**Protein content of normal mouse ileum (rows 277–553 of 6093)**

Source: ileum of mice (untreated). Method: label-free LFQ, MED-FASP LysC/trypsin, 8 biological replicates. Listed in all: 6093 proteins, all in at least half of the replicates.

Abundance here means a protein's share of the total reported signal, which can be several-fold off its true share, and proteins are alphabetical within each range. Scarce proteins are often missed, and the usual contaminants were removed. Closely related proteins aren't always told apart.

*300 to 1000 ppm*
- Abcb1a – ATP-dependent translocase ABCB1 [P21447]
- Acaa1a – 3-ketoacyl-CoA thiolase A, peroxisomal [Q921H8]
- Acaa2 – 3-ketoacyl-CoA thiolase, mitochondrial [Q8BWT1]
- Acadvl – Very long-chain specific acyl-CoA dehydrogenase, mitochondrial [P50544]
- Acat1 – Acetyl-CoA acetyltransferase, mitochondrial [Q8QZT1]
- Acly – ATP-citrate synthase [Q3V117]
- Acox1 – Peroxisomal acyl-coenzyme A oxidase 1 [Q9R0H0]
- Actr2 – Actin-related protein 2 [P61161]
- Aifm1 – Apoptosis-inducing factor 1, mitochondrial [Q9Z0X1]
- Ak2 – Adenylate kinase 2, mitochondrial [Q9WTP6]
- Akr1b1 – Aldo-keto reductase family 1 member B1 [P45376]
- Akr1c13 – Aldo-keto reductase family 1 member C13 [Q8VC28]
- Aldh16a1 – Aldehyde dehydrogenase family 16 member A1 [Q571I9]
- Aldh18a1 – Delta-1-pyrroline-5-carboxylate synthase [Q9Z110]
- Aldh1a1 – Aldehyde dehydrogenase 1A1 [P24549]
- Aldh1l1 – Cytosolic 10-formyltetrahydrofolate dehydrogenase [Q8R0Y6]
- Aldh9a1 – 4-trimethylaminobutyraldehyde dehydrogenase [Q9JLJ2]
- Anp32a – Acidic leucine-rich nuclear phosphoprotein 32 family member A [O35381]
- Anxa11 – Annexin A11 [P97384]
- Aoc3 – Amine oxidase [copper-containing] 3 [O70423]
- Ap2a2 – AP-2 complex subunit alpha-2 [P17427]
- Apaf1 – Apoptotic protease-activating factor 1 [O88879]
- Apoa1 – Apolipoprotein A-I [Q00623]
- Apob – Apolipoprotein B-100 [E9Q414]
- Arcn1 – Coatomer subunit delta [Q5XJY5]
- Arf4 – ADP-ribosylation factor 4 [P61750]
- Arpc1b – Actin-related protein 2/3 complex subunit 1B [Q9WV32]
- Arpc4 – Actin-related protein 2/3 complex subunit 4 [P59999]
- Atp2a3 – Sarcoplasmic/endoplasmic reticulum calcium ATPase 3 [Q64518]
- Atp5f1c – ATP synthase F(1) complex subunit gamma, mitochondrial [Q91VR2]
- Atp5mf – ATP synthase F(0) complex subunit f, mitochondrial [P56135]
- Atp5pb – ATP synthase peripheral stalk subunit b, mitochondrial [Q9CQQ7]
- Atp5pd – ATP synthase peripheral stalk subunit d, mitochondrial [Q9DCX2]
- B4galnt2 – Beta-1,4 N-acetylgalactosaminyltransferase 2 [Q09199]
- Bdh1 – D-beta-hydroxybutyrate dehydrogenase, mitochondrial [Q80XN0]
- Bgn – Biglycan [P28653]
- Cald1 – Caldesmon 1 [E9QA15]
- Cand1 – Cullin-associated NEDD8-dissociated protein 1 [Q6ZQ38]
- Capn1 – Calpain-1 catalytic subunit [O35350]
- Cat – Catalase [P24270]
- Cavin1 – Caveolae-associated protein 1 [O54724]
- Cct5 – T-complex protein 1 subunit epsilon [P80316]
- Cct6a – T-complex protein 1 subunit zeta [P80317]
- Cct7 – T-complex protein 1 subunit eta [P80313]
- Cct8 – T-complex protein 1 subunit theta [P42932]
- Cdh1 – Cadherin-1 [P09803]
- Ces2c – Acylcarnitine hydrolase [Q91WG0]
- Chdh – Choline dehydrogenase, mitochondrial [Q8BJ64]
- Ckb – Creatine kinase B-type [Q04447]
- Clic1 – Chloride intracellular channel protein 1 [Q9Z1Q5]
- Cmpk1 – UMP-CMP kinase [Q9DBP5]
- Cnn1 – Calponin-1 [Q08091]
- Col12a1 – Collagen alpha-1(XII) chain [Q60847]
- Col6a4 – Collagen alpha-4(VI) chain [A2AX52]
- Copb1 – Coatomer subunit beta [Q9JIF7]
- Copb2 – Coatomer subunit beta' [O55029]
- Cope – Coatomer subunit epsilon [O89079]
- Coro1a – Coronin-1A [O89053]
- Coro1b – Coronin-1B [Q9WUM3]
- Coro1c – Coronin-1C [Q9WUM4]
- Cotl1 – Coactosin-like protein [Q9CQI6]
- Cox4i1 – Cytochrome c oxidase subunit 4 isoform 1, mitochondrial [P19783]
- Cox6c – Cytochrome c oxidase subunit 6C [Q9CPQ1]
- Csrp1 – Cysteine and glycine-rich protein 1 [P97315]
- Cyc1 – Cytochrome c1, heme protein, mitochondrial [Q9D0M3]
- Cycs – Cytochrome c, somatic [P62897]
- Dars1 – Aspartate--tRNA ligase, cytoplasmic [Q922B2]
- Dcn – Decorin [P28654]
- Ddx3x – ATP-dependent RNA helicase DDX3X [Q62167]
- Dld – Dihydrolipoyl dehydrogenase, mitochondrial [O08749]
- Dnm2 – Dynamin-2 [P39054]
- Dpep1 – Dipeptidase 1 [P31428]
- Dpp3 – Dipeptidyl peptidase 3 [Q99KK7]
- Dpp4 – Dipeptidyl peptidase 4 [P28843]
- Dpysl2 – Dihydropyrimidinase-related protein 2 [O08553]
- Duox2 – NAD(P)H oxidase (H2O2-forming) [A0A494BAW1]
- Eef1b – Elongation factor 1-beta [O70251]
- Eef1d – Elongation factor 1-delta [P57776]
- Efhd2 – EF-hand domain-containing protein D2 [Q9D8Y0]
- Ehd2 – EH domain-containing protein 2 [Q8BH64]
- Eif2s3x – Eukaryotic translation initiation factor 2 subunit 3, X-linked [Q9Z0N1]
- Eif3b – Eukaryotic translation initiation factor 3 subunit B [Q8JZQ9]
- Eif3c – Eukaryotic translation initiation factor 3 subunit C [Q8R1B4]
- Eif3e – Eukaryotic translation initiation factor 3 subunit E [P60229]
- Eif3f – Eukaryotic translation initiation factor 3 subunit F [Q9DCH4]
- Eif4a3 – Eukaryotic initiation factor 4A-III [Q91VC3]
- Eif4g1 – Eukaryotic translation initiation factor 4 gamma 1 [Q6NZJ6]
- Elavl1 – ELAV-like protein 1 [P70372]
- Eprs1 – Bifunctional glutamate/proline--tRNA ligase [Q8CGC7]
- Erap1 – Endoplasmic reticulum aminopeptidase 1 [Q9EQH2]
- Erp44 – Endoplasmic reticulum resident protein 44 [Q9D1Q6]
- Etfb – Electron transfer flavoprotein subunit beta [Q9DCW4]
- Fabp2 – Fatty acid-binding protein, intestinal [P55050]
- FAM120A – Constitutive coactivator of PPAR-gamma-like protein 1 [Q6A0A9]
- Fh – Fumarate hydratase, mitochondrial [P97807]
- Fkbp4 – Peptidyl-prolyl cis-trans isomerase FKBP4 [P30416]
- G6pdx – Glucose-6-phosphate 1-dehydrogenase X [Q00612]
- Gale – UDP-glucose 4-epimerase [Q8R059]
- Gcn1 – Stalled ribosome sensor GCN1 [E9PVA8]
- Gnai2 – Guanine nucleotide-binding protein G(i) subunit alpha-2 [P08752]
- Gnb1 – Guanine nucleotide-binding protein G(I)/G(S)/G(T) subunit beta-1 [P62874]
- Golm1 – Golgi membrane protein 1 [Q91XA2]
- Gpd1 – Glycerol-3-phosphate dehydrogenase [NAD(+)], cytoplasmic [P13707]
- Gpd2 – Glycerol-3-phosphate dehydrogenase, mitochondrial [Q64521]
- Gsr – Glutathione reductase, mitochondrial [P47791]
- Gstm1 – Glutathione S-transferase Mu 1 [P10649]
- H1-0 – Histone H1.0 [P10922]
- H1-2 – Histone H1.2 [P15864]
- H1-4 – Histone H1.4 [P43274]
- H2-D1 – H-2 class I histocompatibility antigen, D-B alpha chain [P01899]
- H2ax – Histone H2AX [P27661]
- H2az1 – Histone H2A.Z [P0C0S6]
- H3-3a/H3-5 – Histone H3.3 [P84244]
- Hadhb – Trifunctional enzyme subunit beta, mitochondrial [Q99JY0]
- Hkdc1 – Hexokinase HKDC1 [Q91W97]
- Hmgb2 – High mobility group protein B2 [P30681]
- Hnrnpa0 – Heterogeneous nuclear ribonucleoprotein A0 [Q9CX86]
- Hnrnpa1 – Heterogeneous nuclear ribonucleoprotein A1 [P49312]
- Hnrnpab – Heterogeneous nuclear ribonucleoprotein A/B [Q99020]
- Hnrnpf – Heterogeneous nuclear ribonucleoprotein F [Q9Z2X1]
- Hnrnph1 – Heterogeneous nuclear ribonucleoprotein H [O35737]
- Hnrnpl – Heterogeneous nuclear ribonucleoprotein L [G3UY38]
- Hnrnpul2 – Heterogeneous nuclear ribonucleoprotein U-like protein 2 [Q00PI9]
- Hsd17b4 – Peroxisomal multifunctional enzyme type 2 [P51660]
- Hspa1a – Heat shock 70 kDa protein 1A [Q61696]
- Hspa4 – Heat shock 70 kDa protein 4 [Q61316]
- Hspe1 – 10 kDa heat shock protein, mitochondrial [Q64433]
- Idh1 – Isocitrate dehydrogenase [NADP] cytoplasmic [O88844]
- Idh2 – Isocitrate dehydrogenase [NADP], mitochondrial [P54071]
- Idh3a – Isocitrate dehydrogenase [NAD] subunit alpha, mitochondrial [Q9D6R2]
- Immt – MICOS complex subunit Mic60 [Q8CAQ8]
- Itgb1 – Integrin beta-1 [P09055]
- Lama5 – Laminin subunit alpha-5 [Q61001]
- Lap3 – Cytosol aminopeptidase [Q9CPY7]
- Lasp1 – LIM and SH3 domain protein 1 [Q61792]
- Lgals3 – Galectin-3 [P16110]
- Lima1 – LIM domain and actin-binding protein 1 [Q9ERG0]
- Lmo7 – LIM domain only 7 [E9PYF4]
- Lrpprc – Leucine-rich PPR motif-containing protein, mitochondrial [Q6PB66]
- Lrrc59 – Leucine-rich repeat-containing protein 59 [Q922Q8]
- Macroh2a1 – Core histone macro-H2A.1 [Q9QZQ8]
- Mapk1 – Mitogen-activated protein kinase 1 [P63085]
- Mars1 – Methionine--tRNA ligase, cytoplasmic [Q68FL6]
- Matr3 – Matrin-3 [Q8K310]
- Mcu – Calcium uniporter protein, mitochondrial [Q3UMR5]
- Me2 – NAD-dependent malic enzyme, mitochondrial [Q99KE1]
- Mep1b – Meprin A subunit beta [Q61847]
- Mptx2 – Pentraxin family member [D3YYJ7]
- Msn – Moesin [P26041]
- Mtarc2 – Mitochondrial amidoxime reducing component 2 [Q922Q1]
- Mtch2 – Mitochondrial carrier homolog 2 [Q791V5]
- Mthfd1 – C-1-tetrahydrofolate synthase, cytoplasmic [Q922D8]
- Mybbp1a – Myb-binding protein 1A [Q7TPV4]
- Myl12b – Myosin regulatory light chain 12B [Q3THE2]
- Mylk – Myosin light chain kinase, smooth muscle [Q6PDN3]
- Nars1 – Asparagine--tRNA ligase, cytoplasmic [Q8BP47]
- Ndufa4 – Cytochrome c oxidase subunit NDUFA4 [Q62425]
- Ndufs1 – NADH-ubiquinone oxidoreductase 75 kDa subunit, mitochondrial [Q91VD9]
- Ndufs3 – NADH dehydrogenase [ubiquinone] iron-sulfur protein 3, mitochondrial [Q9DCT2]
- Ndufv1 – NADH dehydrogenase [ubiquinone] flavoprotein 1, mitochondrial [Q91YT0]
- Nono – Non-POU domain-containing octamer-binding protein [Q99K48]
- Npepps – Puromycin-sensitive aminopeptidase [Q11011]
- Npm1 – Nucleophosmin [Q61937]
- Otc – Ornithine transcarbamylase, mitochondrial [P11725]
- Oxct1 – Succinyl-CoA:3-ketoacid coenzyme A transferase 1, mitochondrial [Q9D0K2]
- Pa2g4 – Proliferation-associated protein 2G4 [P50580]
- Pcbp1 – Poly(rC)-binding protein 1 [P60335]
- Pdcd6ip – Programmed cell death 6-interacting protein [Q9WU78]
- Pdha1 – Pyruvate dehydrogenase E1 component subunit alpha, somatic form, mitochondrial [P35486]
- Pdlim1 – PDZ and LIM domain protein 1 [O70400]
- Pdxdc1 – Pyridoxal-dependent decarboxylase domain-containing protein 1 [Q99K01]
- Pgam1 – Phosphoglycerate mutase 1 [Q9DBJ1]
- Pgls – 6-phosphogluconolactonase [Q9CQ60]
- Pgm5 – Phosphoglucomutase-like protein 5 [Q8BZF8]
- Pklr – Pyruvate kinase PKLR [P53657]
- Plac8 – Placenta-specific gene 8 protein [Q9JI48]
- Pnp – Purine nucleoside phosphorylase [P23492]
- Postn – Periostin [Q62009]
- Ppa1 – Inorganic pyrophosphatase [Q9D819]
- Ppia – Peptidyl-prolyl cis-trans isomerase A [P17742]
- Ppib – Peptidyl-prolyl cis-trans isomerase B [P24369]
- Ppp1cb – Serine/threonine-protein phosphatase PP1-beta catalytic subunit [P62141]
- Prdx2 – Peroxiredoxin-2 [Q61171]
- Prdx5 – Peroxiredoxin-5, mitochondrial [P99029]
- Prdx6 – Peroxiredoxin-6 [O08709]
- Prkcsh – Glucosidase 2 subunit beta [O08795]
- Prpf8 – Pre-mRNA-processing-splicing factor 8 [Q99PV0]
- Psap – Prosaposin [Q61207]
- Psma3 – Proteasome subunit alpha type-3 [O70435]
- Psma7 – Proteasome subunit alpha type-7 [Q9Z2U0]
- Psmd1 – 26S proteasome non-ATPase regulatory subunit 1 [Q3TXS7]
- Psmd2 – 26S proteasome non-ATPase regulatory subunit 2 [Q8VDM4]
- Ptbp1 – Polypyrimidine tract-binding protein 1 [P17225]
- Ptpn12 – Tyrosine-protein phosphatase non-receptor type 12 [P35831]
- Pycard – Apoptosis-associated speck-like protein containing a CARD [Q9EPB4]
- Pzp – Pregnancy zone protein [Q61838]
- Qars1 – Glutamine--tRNA ligase [Q8BML9]
- Rab11b – Ras-related protein Rab-11B [P46638]
- Rab14 – Ras-related protein Rab-14 [Q91V41]
- Rab1a – Ras-related protein Rab-1A [P62821]
- Rab5c – Ras-related protein Rab-5C [P35278]
- Rars1 – Arginine--tRNA ligase, cytoplasmic [Q9D0I9]
- Rhoa – Transforming protein RhoA [Q9QUI0]
- Rnpep – Aminopeptidase B [Q8VCT3]
- Rpl11 – Large ribosomal subunit protein uL5 [Q9CXW4]
- Rpl17 – Large ribosomal subunit protein uL22 [Q9CPR4]
- Rpl18a – Large ribosomal subunit protein eL20 [P62717]
- Rpl19 – Large ribosomal subunit protein eL19 [P84099]
- Rpl21 – Large ribosomal subunit protein eL21 [O09167]
- Rpl23 – Large ribosomal subunit protein uL14 [P62830]
- Rpl23a – Large ribosomal subunit protein uL23 [P62751]
- Rpl24 – Large ribosomal subunit protein eL24 [Q8BP67]
- Rpl26 – Large ribosomal subunit protein uL24 [P61255]
- Rpl27 – Large ribosomal subunit protein eL27 [P61358]
- Rpl27a – Large ribosomal subunit protein uL15 [P14115]
- Rpl28 – Large ribosomal subunit protein eL28 [P41105]
- Rpl29 – Large ribosomal subunit protein eL29 [P47915]
- Rpl31 – Large ribosomal subunit protein eL31 [P62900]
- Rpl32 – Large ribosomal subunit protein eL32 [P62911]
- Rpl34 – Large ribosomal subunit protein eL34 [Q9D1R9]
- Rpl35 – Large ribosomal subunit protein uL29 [Q6ZWV7]
- Rpl35a – Large ribosomal subunit protein eL33 [O55142]
- Rpl9 – Large ribosomal subunit protein uL6 [P51410]
- Rplp2 – Large ribosomal subunit protein P2 [P99027]
- Rps12 – Small ribosomal subunit protein eS12 [P63323]
- Rps15 – Small ribosomal subunit protein uS19 [P62843]
- Rps15a – Small ribosomal subunit protein uS8 [P62245]
- Rps17 – Small ribosomal subunit protein eS17 [P63276]
- Rps25 – Small ribosomal subunit protein eS25 [P62852]
- Rps6ka1 – Ribosomal protein S6 kinase alpha-1 [P18653]
- S100a6 – Protein S100-A6 [P14069]
- Sdhb – Succinate dehydrogenase [ubiquinone] iron-sulfur subunit, mitochondrial [Q9CQA3]
- Sec61a1 – Protein transport protein Sec61 subunit alpha isoform 1 [P61620]
- Selenbp1/Selenbp2 – Methanethiol oxidase [P17563]
- Serbp1 – SERPINE1 mRNA-binding protein 1 [Q9CY58]
- Serpina1a/Serpina1c – Alpha-1-antitrypsin 1-1 [P07758]
- Serpinb6 – Serpin B6 [Q60854]
- Serpinh1 – Serpin H1 [P19324]
- Sf3b1 – Splicing factor 3B subunit 1 [Q99NB9]
- Sf3b3 – Splicing factor 3B subunit 3 [Q921M3]
- Slc25a24 – Mitochondrial adenyl nucleotide antiporter SLC25A24 [Q8BMD8]
- Slc27a4 – Long-chain fatty acid transport protein 4 [Q91VE0]
- Slc3a2 – Amino acid transporter heavy chain SLC3A2 [P10852]
- Slc5a1 – Sodium/glucose cotransporter 1 [Q8C3K6]
- Snrnp200 – U5 small nuclear ribonucleoprotein 200 kDa helicase [Q6P4T2]
- Sqor – Sulfide:quinone oxidoreductase, mitochondrial [Q9R112]
- Srsf1 – Serine/arginine-rich splicing factor 1 [Q6PDM2]
- Srsf2 – Serine/arginine-rich splicing factor 2 [Q62093]
- Stip1 – Stress-induced-phosphoprotein 1 [Q60864]
- Stt3a – Dolichyl-diphosphooligosaccharide--protein glycosyltransferase subunit STT3A [P46978]
- Sucla2 – Succinate--CoA ligase [ADP-forming] subunit beta, mitochondrial [Q9Z2I9]
- Tagln2 – Transgelin-2 [Q9WVA4]
- Tars1 – Threonine--tRNA ligase 1, cytoplasmic [Q9D0R2]
- Tm9sf3 – Transmembrane 9 superfamily member 3 [Q9ET30]
- Tnc – Tenascin [Q80YX1]
- Tpm2 – Tropomyosin beta chain [P58774]
- Tpm4 – Tropomyosin alpha-4 chain [Q6IRU2]
- Trap1 – Heat shock protein 75 kDa, mitochondrial [Q9CQN1]
- Trim28 – Transcription intermediary factor 1-beta [Q62318]
- Txndc5 – Thioredoxin domain-containing protein 5 [Q91W90]
- Txnrd1 – Thioredoxin reductase 1, cytoplasmic [Q9JMH6]
- Ubr4 – E3 ubiquitin-protein ligase UBR4 [A2AN08]
- Ugdh – UDP-glucose 6-dehydrogenase [O70475]
- Uggt1 – UDP-glucose:glycoprotein glucosyltransferase 1 [Q6P5E4]
- Ugt1a7 – UDP-glucuronosyltransferase 1A7 [Q6ZQM8]
- Ugt2b34 – UDP-glucuronosyltransferase [Q8K154]
- Uqcrb – Cytochrome b-c1 complex subunit 7 [Q9D855]
- Uqcrfs1 – Cytochrome b-c1 complex subunit Rieske, mitochondrial [Q9CR68]
- Vapa – Vesicle-associated membrane protein-associated protein A [Q9WV55]
- Vdac1 – Non-selective voltage-gated ion channel VDAC1 [Q60932]
- Vps35 – Vacuolar protein sorting-associated protein 35 [Q9EQH3]
- Wars1 – Tryptophan--tRNA ligase, cytoplasmic [P32921]
- Xdh – Xanthine dehydrogenase/oxidase [Q00519]
- Xpnpep1 – Xaa-Pro aminopeptidase 1 [Q6P1B1]
- Ywhab – 14-3-3 protein beta/alpha [Q9CQV8]
- Ywhag – 14-3-3 protein gamma [P61982]
- Ywhah – 14-3-3 protein eta [P68510]